Danio rerio Sulfide:quinone oxidoreductase, mitochondrial (sqor)

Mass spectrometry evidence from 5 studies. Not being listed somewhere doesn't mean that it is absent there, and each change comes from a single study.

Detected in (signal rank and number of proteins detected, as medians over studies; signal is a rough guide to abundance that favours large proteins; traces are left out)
* PAC2 cells  no. 560 of 6400 (1 study)
* sperm  no. 1100 of 4700 (1 study)
* gastrointestinal tract  no. 650 of 1700 (1 study)
* liver  no. 1700 of 5200 (1 study)
* eye  no. 1800 of 2700 (1 study)

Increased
* day 18 (early stationary phase) vs day 7 (mid-exponential phase) — zebrafish PAC2 embryonic cell line cultured cells — 1.5-fold (n=3)